== Acidic and phosphorylated metabolites in fasted mouse liver with intact Per1 ==

Per1fl/fl control mice were fasted for 16 hours and then infused intravenously with uniformly 13C-labelled glucose for two hours. Their livers were snap-frozen and extracted in methanol, acetonitrile and water. A targeted panel of organic acids, sugar phosphates, nucleotides and fatty acids was measured by hydrophilic-interaction LC-MS in negative ion mode.

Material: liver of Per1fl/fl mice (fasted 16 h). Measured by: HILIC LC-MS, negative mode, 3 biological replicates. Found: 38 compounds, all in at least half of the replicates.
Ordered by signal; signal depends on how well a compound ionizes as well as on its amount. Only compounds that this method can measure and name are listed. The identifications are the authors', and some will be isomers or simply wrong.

1. Lactic acid
2. Malic acid
3. Palmitic acid
4. Glutathione
5. Aspartic acid
6. Stearic acid
7. Glycerol 3-phosphate
8. Oleic acid
9. Citric acid
10. Glucose
11. Succinic acid
12. 2-Hydroxyglutaric acid
13. Fumaric acid
14. Uridine
15. UDP-N-acetylglucosamine
16. UDP-glucose or UDP-galactose
17. Glycerol
18. Glycine
19. Ribose 5-phosphate
20. Uracil
21. Glutathione disulfide
22. 2-Oxoglutaric acid
23. Glucose 6-phosphate
24. UDP-glucuronic acid
25. Glutaric acid
26. CMP
27. Sedoheptulose 7-phosphate
28. Pyruvic acid
29. Thymine
30. 2-Phosphoglyceric acid
31. Orotic acid
32. NADH
33. NADP+
34. Glucosamine 6-phosphate
35. NADPH
36. 6-Phosphogluconic acid
37. Acetyl-CoA
38. Phosphoenolpyruvic acid

Lactate and malate dominate. Free palmitic, stearic and oleic acids, glutathione and several citric acid cycle intermediates (citrate, succinate, fumarate) come next. Phosphoenolpyruvate, acetyl-CoA and NADPH are among the weakest signals, and ranks reflect ionization as well as abundance.